**VIT_16s0098g00730, Large ribosomal subunit protein uL6 alpha-beta domain-containing protein, Vitis vinifera [F6H792]**

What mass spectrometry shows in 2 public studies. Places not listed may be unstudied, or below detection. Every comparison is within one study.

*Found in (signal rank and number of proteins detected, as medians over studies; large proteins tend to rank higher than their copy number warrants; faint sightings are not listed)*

• leaf petiole [no. 1300 of 3900 (1 study)]
• leaf petiole (Vitis vinifera with Grapevine red blotch virus) [no. 1300 of 4000 (1 study)]
• berry mesocarp [no. 900 of 1400 (1 study)]
• leaf (Vitis vinifera with Grapevine red blotch virus) [no. 1700 of 3000 (1 study)]
• leaf [no. 1800 of 2900 (1 study)]